**NP_001159798.1, peptidyl-prolyl cis-trans isomerase A, Gallus gallus**

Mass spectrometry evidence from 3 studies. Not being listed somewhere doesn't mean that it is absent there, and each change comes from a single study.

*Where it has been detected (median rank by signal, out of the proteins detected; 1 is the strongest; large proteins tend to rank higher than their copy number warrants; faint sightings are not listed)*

- DF-1 cells (Gallus gallus with Infectious bursal disease virus) [#38 of 2900 (1 study)]
- upper beak epithelium [#33 of 1500 (1 study)]
- egg tooth [#41 of 1400 (1 study)]
- DF-1 cells [#59 of 2800 (1 study)]

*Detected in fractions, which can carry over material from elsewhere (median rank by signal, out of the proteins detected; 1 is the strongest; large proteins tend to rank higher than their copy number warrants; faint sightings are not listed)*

- inner ear, stereocilia-enriched extract [#200 of 850 (1 study)]